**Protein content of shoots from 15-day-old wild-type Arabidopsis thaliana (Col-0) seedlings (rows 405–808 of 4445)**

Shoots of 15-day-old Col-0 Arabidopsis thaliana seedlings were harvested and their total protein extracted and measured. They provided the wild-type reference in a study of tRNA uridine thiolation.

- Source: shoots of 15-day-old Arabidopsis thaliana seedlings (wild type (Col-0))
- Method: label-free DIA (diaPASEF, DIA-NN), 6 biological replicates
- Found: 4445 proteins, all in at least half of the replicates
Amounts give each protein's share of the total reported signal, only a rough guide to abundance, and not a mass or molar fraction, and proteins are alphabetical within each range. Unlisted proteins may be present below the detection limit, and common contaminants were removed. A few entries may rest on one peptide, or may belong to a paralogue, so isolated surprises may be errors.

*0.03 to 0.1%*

| Gene | Protein |
| --- | --- |
| ABCI21 | ABC transporter I family member 21 |
| ACO2 | Aconitate hydratase 2, mitochondrial |
| ACO3 | Aconitate hydratase 3, mitochondrial |
| ACT1/ACT3 | Actin-1 |
| ADG2 | Glucose-1-phosphate adenylyltransferase large subunit 1, chloroplastic |
| ADH2 | Alcohol dehydrogenase class-3 |
| AIR9 | 187-kDa microtubule-associated protein AIR9 |
| ALDH11A3 | NADP-dependent glyceraldehyde-3-phosphate dehydrogenase |
| ANN1 | Annexin D1 |
| APS1 | Glucose-1-phosphate adenylyltransferase small subunit, chloroplastic |
| APT1 | Adenine phosphoribosyltransferase 1, chloroplastic |
| APXT | L-ascorbate peroxidase T, chloroplastic |
| ARF9 | Auxin response factor 9 |
| ASE2 | Amidophosphoribosyltransferase 2, chloroplastic |
| At1g24360 | 3-oxoacyl-[acyl-carrier-protein] reductase, chloroplastic |
| At1g56190 | Phosphoglycerate kinase 2, chloroplastic |
| At1g57720 | Probable elongation factor 1-gamma 2 |
| At1g70730 | Probable phosphoglucomutase, cytoplasmic 2 |
| At1g74260 | Probable phosphoribosylformylglycinamidine synthase, chloroplastic/mitochondrial |
| At1g78850 | EP1-like glycoprotein 3 |
| At1g79990 | Coatomer subunit beta'-1 |
| At2g20420 | Succinate--CoA ligase [ADP-forming] subunit beta, mitochondrial |
| At2g21870 | Probable ATP synthase 24 kDa subunit, mitochondrial |
| At3g12390 | Nascent polypeptide-associated complex subunit alpha-like protein 1 |
| At3g52300 | ATP synthase subunit d, mitochondrial |
| At4g10480 | Nascent polypeptide-associated complex subunit alpha-like protein 4 |
| At4g15620 | CASP-like protein 1E2 |
| At4g27700 | Rhodanese-like domain-containing protein 14, chloroplastic |
| At5g02240 | Uncharacterized protein At5g02240 |
| At5g03700 | PAN domain-containing protein At5g03700 |
| At5g08180 | H/ACA ribonucleoprotein complex subunit 2-like protein |
| At5g28840 | GDP-mannose 3,5-epimerase |
| At5g47190 | Large ribosomal subunit protein bL19cy |
| ATP4 | ATP synthase protein MI25 |
| ATX1 | Copper transport protein ATX1 |
| AXS2 | UDP-D-apiose/UDP-D-xylose synthase 2 |
| BAD1 | Ankyrin repeat-containing protein BDA1 |
| BARD1 | BRCA1-associated RING domain protein 1 |
| BGLU18 | Beta-D-glucopyranosyl abscisate beta-glucosidase |
| BIG | Auxin transport protein BIG |
| BZIP18 | bZIP transcription factor 18 |
| CAC2 | Biotin carboxylase, chloroplastic |
| CAD9 | Probable cinnamyl alcohol dehydrogenase 9 |
| CDC48A | Cell division control protein 48 homolog A |
| CDSP32 | Thioredoxin-like protein CDSP32, chloroplastic |
| CHLM | Magnesium protoporphyrin IX methyltransferase, chloroplastic |
| CLPB3 | Chaperone protein ClpB3, chloroplastic |
| CLPP4 | ATP-dependent Clp protease proteolytic subunit 4, chloroplastic |
| CLPP5 | ATP-dependent Clp protease proteolytic subunit 5, chloroplastic |
| CLPR1 | ATP-dependent Clp protease proteolytic subunit-related protein 1, chloroplastic |
| COR15A | Protein COLD-REGULATED 15A, chloroplastic |
| COR15B | Protein COLD-REGULATED 15B, chloroplastic |
| COX6B-1 | Cytochrome c oxidase subunit 6b-1 |
| CP12-1 | Calvin cycle protein CP12-1, chloroplastic |
| CP33 | RNA-binding protein CP33, chloroplastic |
| CPN10 | 10 kDa chaperonin, mitochondrial |
| CPN10-2 | 10 kDa chaperonin 2, chloroplastic |
| CPN60 | Chaperonin CPN60, mitochondrial |
| CPX1 | Coproporphyrinogen-III oxidase 1, chloroplastic |
| CRWN1 | Protein CROWDED NUCLEI 1 |
| CUT1 | 3-ketoacyl-CoA synthase 6 |
| CYP19-3 | Peptidyl-prolyl cis-trans isomerase CYP19-3 |
| CYP38 | Peptidyl-prolyl cis-trans isomerase CYP38, chloroplastic |
| CYP71B7 | Cytochrome P450 71B7 |
| CYP74A | Allene oxide synthase, chloroplastic |
| CYTC-1 | Cytochrome c-1 |
| DAP | LL-diaminopimelate aminotransferase, chloroplastic |
| DHAR3 | Glutathione S-transferase DHAR3, chloroplastic |
| DIM | Delta(24)-sterol reductase |
| DIT1 | Dicarboxylate transporter 1, chloroplastic |
| DJ1A | Protein DJ-1 homolog A |
| DTC | Mitochondrial dicarboxylate/tricarboxylate transporter DTC |
| DUT | Deoxyuridine 5'-triphosphate nucleotidohydrolase |
| DXR | 1-deoxy-D-xylulose 5-phosphate reductoisomerase, chloroplastic |
| EBP1 | ERBB-3 BINDING PROTEIN 1 |
| EIF4A1 | Eukaryotic initiation factor 4A-1 |
| ERD10 | Dehydrin ERD10 |
| ERD14 | Dehydrin ERD14 |
| FBA5 | Fructose-bisphosphate aldolase 5, cytosolic |
| FBA6 | Fructose-bisphosphate aldolase 6, cytosolic |
| FKBP16-3 | Peptidyl-prolyl cis-trans isomerase FKBP16-3, chloroplastic |
| FPGS1 | Folylpolyglutamate synthase |
| FTSH5 | ATP-dependent zinc metalloprotease FTSH 5, chloroplastic |
| FTSHI1 | Probable inactive ATP-dependent zinc metalloprotease FTSHI 1, chloroplastic |
| FTSHI3 | Probable inactive ATP-dependent zinc metalloprotease FTSHI 3, chloroplastic |
| GAD2 | Glutamate decarboxylase 2 |
| GLB1 | Nitrogen regulatory protein P-II homolog |
| GLDP2 | Glycine dehydrogenase (decarboxylating) 2, mitochondrial |
| GLN1-3 | Glutamine synthetase cytosolic isozyme 1-3 |
| GLP1 | Germin-like protein subfamily 3 member 1 |
| GLX1 | Lactoylglutathione lyase GLX1 |
| GLYK | D-glycerate 3-kinase, chloroplastic |
| GLYR1 | Glyoxylate/succinic semialdehyde reductase 1 |
| GNL1 | ARF guanine-nucleotide exchange factor GNL1 |
| GPX1 | Phospholipid hydroperoxide glutathione peroxidase 1, chloroplastic |
| GPX2 | Probable glutathione peroxidase 2 |
| GRF2 | 14-3-3-like protein GF14 omega |
| GRF7 | 14-3-3-like protein GF14 nu |
| GRXS16 | Bifunctional monothiol glutaredoxin-S16, chloroplastic |
| GSTF10 | Glutathione S-transferase F10 |
| HEMB1 | Delta-aminolevulinic acid dehydratase 1, chloroplastic |
| HEME2 | Uroporphyrinogen decarboxylase 2, chloroplastic |
| HHL1 | Protein HHL1, chloroplastic |
| HIPL1 | HIPL1 protein |
| HIRD11 | Dehydrin HIRD11 |
| HSP70-3 | Heat shock 70 kDa protein 3 |
| HSP70-9 | Heat shock 70 kDa protein 9, mitochondrial |
| HSP90-2 | Heat shock protein 90-2 |
| HSP90-5 | Heat shock protein 90-5, chloroplastic |
| HSP90-7 | Endoplasmin homolog |
| JAL34 | Jacalin-related lectin 34 |
| JAL35 | Jacalin-related lectin 35 |
| KAS1 | 3-oxoacyl-[acyl-carrier-protein] synthase I, chloroplastic |
| LAP1 | Leucine aminopeptidase 1 |
| LIL3.1 | Light-harvesting complex-like protein 3 isotype 1, chloroplastic |
| LPD1 | Dihydrolipoyl dehydrogenase 1, mitochondrial |
| LTA2 | Dihydrolipoyllysine-residue acetyltransferase component 4 of pyruvate dehydrogenase complex, chloroplastic |
| MDAR1 | Monodehydroascorbate reductase 1, peroxisomal |
| MDAR5 | Monodehydroascorbate reductase, chloroplastic/mitochondrial |
| MET1 | Protein MET1, chloroplastic |
| MLP28 | MLP-like protein 28 |
| MLP31 | MLP-like protein 31 |
| MLP423 | MLP-like protein 423 |
| MLP43 | MLP-like protein 43 |
| MPH1 | Protein MAINTENANCE OF PSII UNDER HIGH LIGHT 1 |
| MPPbeta | Probable mitochondrial-processing peptidase subunit beta, mitochondrial |
| MSD1 | Superoxide dismutase [Mn] 1, mitochondrial |
| MSRB2 | Peptide methionine sulfoxide reductase B2, chloroplastic |
| MTHFR1 | Methylenetetrahydrofolate reductase (NADH) 1 |
| MTHFR2 | Methylenetetrahydrofolate reductase (NADH) 2 |
| MTM1 | Phosphatidylinositol-3-phosphatase myotubularin-1 |
| NDK4 | Nucleoside diphosphate kinase IV, chloroplastic/mitochondrial |
| NDPK3 | Nucleoside diphosphate kinase III, chloroplastic/mitochondrial |
| NIR1 | Ferredoxin--nitrite reductase, chloroplastic |
| NSP3 | Thiohydroximate-O-sulfate sulfur/sulfate-lyase (nitrile-forming) NSP3 |
| OEP161 | Outer envelope pore protein 16-1, chloroplastic |
| OMA1 | Mitochondrial metalloendopeptidase OMA1 |
| P23-1 | Co-chaperone protein p23-1 |
| PAP8 | Probable plastid-lipid-associated protein 8, chloroplastic |
| PATL1 | Patellin-1 |
| PDH2 | Pyruvate dehydrogenase E1 component subunit beta-1, mitochondrial |
| PDIL1-1 | Protein disulfide isomerase-like 1-1 |
| PDIL2-1 | Protein disulfide-isomerase like 2-1 |
| PDX13 | Pyridoxal 5'-phosphate synthase subunit PDX1.3 |
| PER12 | Peroxidase 12 |
| PER32 | Peroxidase 32 |
| PER34 | Peroxidase 34 |
| PFD6 | Prefoldin subunit 6 |
| PGD2 | 6-phosphogluconate dehydrogenase, decarboxylating 2 |
| PGDH1 | D-3-phosphoglycerate dehydrogenase 1, chloroplastic |
| PGM1 | 2,3-bisphosphoglycerate-independent phosphoglycerate mutase 1 |
| PHS1 | Protein POOR HOMOLOGOUS SYNAPSIS 1 |
| PHS2 | Alpha-glucan phosphorylase 2, cytosolic |
| PLDALPHA1 | Phospholipase D alpha 1 |
| PLDALPHA2 | Phospholipase D alpha 2 |
| PLGG1 | Plastidal glycolate/glycerate translocator 1, chloroplastic |
| PME3 | Pectinesterase/pectinesterase inhibitor 3 |
| PPC2 | Phosphoenolpyruvate carboxylase 2 |
| PPL1 | PsbP-like protein 1, chloroplastic |
| PRF2 | Profilin-2 |
| PRXIIC | Peroxiredoxin-2C |
| PSAD2 | Photosystem I reaction center subunit II-2, chloroplastic |
| PSAG | Photosystem I reaction center subunit V, chloroplastic |
| PSB28 | Photosystem II reaction center PSB28 protein, chloroplastic |
| PSRP6 | Large ribosomal subunit protein cL38 |
| PTEN2A | Phosphatidylinositol 3,4,5-trisphosphate 3-phosphatase and protein-tyrosine-phosphatase PTEN2A |
| PURA | Adenylosuccinate synthetase, chloroplastic |
| PYL1 | Abscisic acid receptor PYL1 |
| RABA1E | Ras-related protein RABA1e |
| RABA2A | Ras-related protein RABA2a |
| RABD2B | Ras-related protein RABD2b |
| RABH1B | Ras-related protein RABH1b |
| RD21A | Cysteine proteinase RD21A |
| RGGB | RGG repeats nuclear RNA binding protein B |
| RGGC | RGG repeats nuclear RNA binding protein C |
| RGP1 | UDP-arabinopyranose mutase 1 |
| RH15/RH56 | DEAD-box ATP-dependent RNA helicase 15 |
| RH40 | DEAD-box ATP-dependent RNA helicase 40 |
| RPA1D | Replication protein A 70 kDa DNA-binding subunit D |
| RPL10A | Large ribosomal subunit protein uL16z |
| RPL10AA | Large ribosomal subunit protein uL1z |
| RPL13 | Large ribosomal subunit protein uL13c |
| RPL13AA | Large ribosomal subunit protein uL13z |
| RPL18 | Large ribosomal subunit protein uL18c |
| rpl20 | Large ribosomal subunit protein bL20c |
| RPL21 | Large ribosomal subunit protein bL21c |
| RPL22A | Large ribosomal subunit protein eL22x |
| RPL24B | Large ribosomal subunit protein eL24y |
| RPL28 | Large ribosomal subunit protein bL28c |
| RPL29 | Large ribosomal subunit protein uL29c |
| RPL31C | Large ribosomal subunit protein eL31x |
| RPL32B | Large ribosomal subunit protein eL32y |
| RPL35A | Large ribosomal subunit protein uL29z |
| RPL35AB | Large ribosomal subunit protein eL33z |
| RPL35D | Large ribosomal subunit protein uL29w |
| RPL36A | Large ribosomal subunit protein eL36z |
| RPL36AA | Large ribosomal subunit protein eL42z/eL42y |
| RPL5A | Large ribosomal subunit protein uL18z |
| RPL7AA | Large ribosomal subunit protein eL8z |
| RPP0B | Large ribosomal subunit protein uL10y |
| RPP1A | Large ribosomal subunit protein P1w |
| RPS10 | Small ribosomal subunit protein uS10c |
| RPS10B | Small ribosomal subunit protein eS10y |
| RPS11C | Small ribosomal subunit protein uS17x |
| rps12-A | Small ribosomal subunit protein uS12cz/uS12cy |
| RPS12A | Small ribosomal subunit protein eS12z |
| RPS12C | Small ribosomal subunit protein eS12y |
| RPS13B | Small ribosomal subunit protein uS15y |
| rps14 | Small ribosomal subunit protein uS14c |
| rps15 | Small ribosomal subunit protein uS15c |
| RPS15A | Small ribosomal subunit protein uS19u |
| RPS19A | Small ribosomal subunit protein eS19z |
| rps2 | Small ribosomal subunit protein uS2c |
| RPS24B | Small ribosomal subunit protein eS24y |
| RPS28C | Small ribosomal subunit protein eS28x |
| RPS2A/RPS2B | Small ribosomal subunit protein uS5z |
| RPS30A | Small ribosomal subunit protein eS30z/eS30y/eS30x |
| RPS3A | Small ribosomal subunit protein uS3z |
| RPS3AA | Small ribosomal subunit protein eS1z |
| RPS3B | Small ribosomal subunit protein uS3y |
| RPS4B/RPS4A | Small ribosomal subunit protein eS4y |
| RPS6 | Small ribosomal subunit protein bS6c |
| RPS7A | Small ribosomal subunit protein eS7z |
| RPSaB | Small ribosomal subunit protein uS2y |
| RRF | Ribosome-recycling factor, chloroplastic |
| SAHH2 | Adenosylhomocysteinase 2 |
| SAR1A | Small COPII coat GTPase SAR1A |
| SECE1 | Preprotein translocase subunit SECE1 |
| SIR | Assimilatory sulfite reductase (ferredoxin), chloroplastic |
| SPDSYN1 | Spermidine synthase 1 |
| STR9 | Rhodanese-like domain-containing protein 9, chloroplastic |
| TIF3C1 | Eukaryotic translation initiation factor 3 subunit C |
| TL17 | Thylakoid lumenal 17.4 kDa protein, chloroplastic |
| TRXM2 | Thioredoxin M2, chloroplastic |
| TUBB2/TUBB3 | Tubulin beta-2 chain |
| TYW1 | S-adenosyl-L-methionine-dependent tRNA 4-demethylwyosine synthase |
| UBC8/UBC9/UBC10/… | Ubiquitin-conjugating enzyme E2 8 |
| UGP1 | UTP--glucose-1-phosphate uridylyltransferase 1 |
| UGP2 | UTP--glucose-1-phosphate uridylyltransferase 2 |
| VCR | Varicose-related protein |
| VDAC1 | Mitochondrial outer membrane protein porin 1 |
| VDAC3 | Mitochondrial outer membrane protein porin 3 |
| VHA-B1/VHA-B3 | V-type proton ATPase subunit B1 |
| VHA-B2 | V-type proton ATPase subunit B2 |
| VIPP1 | Membrane-associated protein VIPP1, chloroplastic |
| VTE3 | 2-methyl-6-phytyl-1,4-hydroquinone methyltransferase, chloroplastic |
| XTH4 | Xyloglucan endotransglucosylase/hydrolase protein 4 |
| XYL1 | Alpha-xylosidase 1 |
| YCF54 | Protein YCF54, chloroplastic |

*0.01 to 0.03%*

| Gene name | Protein |
| --- | --- |
| ABCB28 | ABC transporter B family member 28 |
| ACP2 | Acyl carrier protein 2, chloroplastic |
| AGP31 | Non-classical arabinogalactan protein 31 |
| AKR2A | Ankyrin repeat domain-containing protein 2A |
| AL6 | PHD finger protein ALFIN-LIKE 6 |
| ALAAT1 | Alanine aminotransferase 1, mitochondrial |
| AOC2 | Allene oxide cyclase 2, chloroplastic |
| AOR | NADPH-dependent alkenal/one oxidoreductase, chloroplastic |
| AOX1B | Ubiquinol oxidase 1b, mitochondrial |
| APS2 | ATP sulfurylase 2 |
| APX2 | L-ascorbate peroxidase 2, cytosolic |
| ARAD1 | Probable arabinosyltransferase ARAD1 |
| ASN2 | Asparagine synthetase [glutamine-hydrolyzing] 2 |
| ASP1 | Aspartate aminotransferase, mitochondrial |
| At1g03680 | Thioredoxin M1, chloroplastic |
| At1g29470 | Probable methyltransferase PMT24 |
| At1g52740 | Probable histone H2A variant 3 |
| At1g66430 | Probable fructokinase-6, chloroplastic |
| At1g67280 | Probable lactoylglutathione lyase, chloroplastic |
| At1g75600 | Histone H3-like 3 |
| At1g78830 | EP1-like glycoprotein 2 |
| At2g34460 | Uncharacterized protein At2g34460, chloroplastic |
| At4g11060 | Single-stranded DNA-binding protein, mitochondrial |
| At4g17560 | Large ribosomal subunit protein bL19cz |
| At4g24830 | Argininosuccinate synthase, chloroplastic |
| At4g26390 | Probable pyruvate kinase, cytosolic isozyme |
| At4g34450 | Coatomer subunit gamma |
| At5g13450 | ATP synthase subunit O, mitochondrial |
| At5g39570 | Uncharacterized protein At5g39570 |
| ATPC | ATP synthase subunit gamma, mitochondrial |
| BCA4 | Beta carbonic anhydrase 4 |
| BCCP2 | Biotin carboxyl carrier protein of acetyl-CoA carboxylase 2, chloroplastic |
| BGLU44 | Beta-glucosidase 44 |
| BOU | Mitochondrial carnitine/acylcarnitine carrier-like protein |
| BSD2 | Protein BUNDLE SHEATH DEFECTIVE 2, chloroplastic |
| CAC3 | Acetyl-coenzyme A carboxylase carboxyl transferase subunit alpha, chloroplastic |
| CBSX3 | CBS domain-containing protein CBSX3, mitochondrial |
| CCT6A | T-complex protein 1 subunit zeta 1 |
| CCT7 | T-complex protein 1 subunit eta |
| CCT8 | T-complex protein 1 subunit theta |
| CHC1 | Clathrin heavy chain 1 |
| CHLD | Magnesium-chelatase subunit ChlD, chloroplastic |
| CLC-A | Chloride channel protein CLC-a |
| CLPP6 | ATP-dependent Clp protease proteolytic subunit 6, chloroplastic |
| CLPR4 | ATP-dependent Clp protease proteolytic subunit-related protein 4, chloroplastic |
| CPN60B2 | Chaperonin 60 subunit beta 2, chloroplastic |
| CYC1-1 | Cytochrome c1 1, heme protein, mitochondrial |
| CYFBP | Fructose-1,6-bisphosphatase, cytosolic |
| CYP97C1 | Carotene epsilon-monooxygenase, chloroplastic |
| CYSC1 | Bifunctional L-3-cyanoalanine synthase/cysteine synthase C1, mitochondrial |
| CYTB5-E | Cytochrome b5 isoform E |
| E1-BETA-2 | Pyruvate dehydrogenase E1 component subunit beta-3, chloroplastic |
| EXO70B1 | Exocyst complex component EXO70B1 |
| FDH1 | Formate dehydrogenase, chloroplastic/mitochondrial |
| FFC | Signal recognition particle subunit SRP54, chloroplastic |
| FIB2 | rRNA 2'-O-methyltransferase fibrillarin 2 |
| FKBP16-4 | Peptidyl-prolyl cis-trans isomerase FKBP16-4, chloroplastic |
| FTA | Protein farnesyltransferase/geranylgeranyltransferase type-1 subunit alpha |
| GDH2 | Glutamate dehydrogenase 2 |
| GDI2 | Guanosine nucleotide diphosphate dissociation inhibitor 2 |
| GET3D | ATPase GET3D, chloroplastic |
| GLN1-2 | Glutamine synthetase cytosolic isozyme 1-2 |
| GRF8 | 14-3-3-like protein G-BOX factor 14 kappa |
| GRXS17 | Monothiol glutaredoxin-S17 |
| GSH1 | Glutamate--cysteine ligase, chloroplastic |
| GSL-OH | Probable 2-oxoacid dependent dioxygenase |
| GSTL3 | Glutathione S-transferase L3 |
| GSTU22 | Glutathione S-transferase U22 |
| HCF244 | Protein HIGH CHLOROPHYLL FLUORESCENCE PHENOTYPE 244, chloroplastic |
| HEME1 | Uroporphyrinogen decarboxylase 1, chloroplastic |
| HIR2 | Hypersensitive-induced response protein 2 |
| HOL1 | Thiocyanate methyltransferase 1 |
| HSP70-14 | Heat shock 70 kDa protein 14 |
| IIL1 | 3-isopropylmalate dehydratase large subunit, chloroplastic |
| ISPG | 4-hydroxy-3-methylbut-2-en-1-yl diphosphate synthase (ferredoxin), chloroplastic |
| JAL33 | Jacalin-related lectin 33 |
| KIN14B | Kinesin-like protein KIN-14B |
| KIN14P | Kinesin-like protein KIN-14P |
| LHCA2 | Photosystem I chlorophyll a/b-binding protein 2, chloroplastic |
| LIL3.2 | Light-harvesting complex-like protein 3 isotype 2, chloroplastic |
| MLP34 | MLP-like protein 34 |
| MPPalpha1 | Probable mitochondrial-processing peptidase subunit alpha-1, mitochondrial |
| MSR4 | Peptide methionine sulfoxide reductase A4, chloroplastic |
| NIT3 | Nitrilase 3 |
| OEP61 | Outer envelope protein 61 |
| OVA4 | Tryptophan--tRNA ligase, chloroplastic/mitochondrial |
| P5CSA | Delta-1-pyrroline-5-carboxylate synthase A |
| P5CSB | Delta-1-pyrroline-5-carboxylate synthase B |
| P80828 | 54 kDa cell wall protein |
| PAA2 | Copper-transporting ATPase PAA2, chloroplastic |
| PAB8 | Polyadenylate-binding protein 8 |
| PAC1 | Proteasome subunit alpha type-4-A |
| PAD1 | Proteasome subunit alpha type-7-A |
| PAP1 | Probable plastid-lipid-associated protein 1, chloroplastic |
| PBA1 | Proteasome subunit beta type-6 |
| PBG1 | Proteasome subunit beta type-4 |
| PDH-E1 ALPHA | Pyruvate dehydrogenase E1 component subunit alpha-3, chloroplastic |
| PER23 | Peroxidase 23 |
| PGLP2 | Phosphoglycolate phosphatase 2 |
| PGMP | Phosphoglucomutase, chloroplastic |
| PGR5 | Protein PROTON GRADIENT REGULATION 5, chloroplastic |
| PHB3 | Prohibitin-3, mitochondrial |
| PIFI | Protein POST-ILLUMINATION CHLOROPHYLL FLUORESCENCE INCREASE, chloroplastic |
| PKP2 | Plastidial pyruvate kinase 2 |
| PNSL5 | Photosynthetic NDH subunit of lumenal location 5, chloroplastic |
| PPT1 | Phosphoenolpyruvate/phosphate translocator 1, chloroplastic |
| PREP1 | Presequence protease 1, chloroplastic/mitochondrial |
| PRF1 | Profilin-1 |
| PRXIIB | Peroxiredoxin-2B |
| PRXIIF | Peroxiredoxin-2F, mitochondrial |
| PU1 | Pullulanase 1, chloroplastic |
| QCR7-1 | Cytochrome b-c1 complex subunit 7-1, mitochondrial |
| RABC1 | Ras-related protein RABC1 |
| RABG3B | Ras-related protein RABG3b |
| RAD52-2 | DNA repair RAD52-like protein 2, chloroplastic |
| RBG2 | Glycine-rich RNA-binding protein 2, mitochondrial |
| RGP2 | UDP-arabinopyranose mutase 2 |
| RH3 | DEAD-box ATP-dependent RNA helicase 3, chloroplastic |
| RIDA | Reactive Intermediate Deaminase A, chloroplastic |
| RNJ | Ribonuclease J |
| RPL12B | Large ribosomal subunit protein uL11y |
| RPL14A | Large ribosomal subunit protein eL14z |
| RPL17 | Large ribosomal subunit protein bL17c |
| rpl22 | Large ribosomal subunit protein uL22c |
| rpl23-A | Large ribosomal subunit protein uL23cz/uL23cy |
| RPL28C | Large ribosomal subunit protein eL28y |
| rpl32 | Large ribosomal subunit protein bL32c |
| rpl36 | Large ribosomal subunit protein bL36c |
| RPL37B/RPL37C/RPL37A | Large ribosomal subunit protein eL37y |
| RPP1C | Large ribosomal subunit protein P1y |
| RPS20B | Small ribosomal subunit protein uS10y |
| RPS25B | Small ribosomal subunit protein eS25y |
| RPS27A/RPS27B | Small ribosomal subunit protein eS27z |
| S-ACP-DES3 | Stearoyl-[acyl-carrier-protein] 9-desaturase 3, chloroplastic |
| SBP2 | Selenium-binding protein 2 |
| SKP1A | SKP1-like protein 1A |
| SMC1 | Structural maintenance of chromosomes protein 1 |
| SMT3 | 24-methylenesterol C-methyltransferase 3 |
| TIC62 | Protein TIC 62, chloroplastic |
| TIG | Trigger factor-like protein TIG, Chloroplastic |
| TNO1 | Trans-Golgi network-localized SYP41-interacting protein 1 |
| TPLATE | Protein TPLATE |
| TPP2 | Tripeptidyl-peptidase 2 |
| TPS5 | Alpha,alpha-trehalose-phosphate synthase [UDP-forming] 5 |
| TPT | Triose phosphate/phosphate translocator TPT, chloroplastic |
| TS1 | Threonine synthase 1, chloroplastic |
| TSN1 | Ribonuclease TUDOR 1 |
| TUBB9 | Tubulin beta-9 chain |
| U2AF65A | Splicing factor U2af large subunit A |
| UGD2 | UDP-glucose 6-dehydrogenase 2 |
| VHA-C | V-type proton ATPase subunit C |
| VHA-G1 | V-type proton ATPase subunit G1 |
| WIN1 | Acetylornithine aminotransferase, chloroplastic/mitochondrial |
| WLIM2B | LIM domain-containing protein WLIM2b |
| YMF19 | ATP synthase protein YMF19 |